Title: Frmd7 – FERM domain-containing protein 7 in Mus musculus [A2AD83]

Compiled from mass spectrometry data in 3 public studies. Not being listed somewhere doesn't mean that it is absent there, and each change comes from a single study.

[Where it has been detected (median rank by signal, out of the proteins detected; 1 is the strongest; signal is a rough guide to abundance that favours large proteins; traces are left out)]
• cortical GFP-negative cells [no. 3000 of 4700 (1 study)]
• cerebral cortex [no. 4400 of 7000 (1 study)]

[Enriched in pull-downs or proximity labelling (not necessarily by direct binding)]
• biotinylated proteins captured from hippocampal CA1 pyramidal neurons of mice; PSD95 intrabody-TurboID vs control TurboID, AppNL-G-F mice, 1 month: quantified only in APP 1m PSD95 (n=4)
• biotinylated proteins captured from hippocampal CA1 pyramidal neurons of mice; PSD95 intrabody-TurboID vs control TurboID, AppNL-G-F mice, 6 months: quantified only in APP 6m PSD95 (n=4)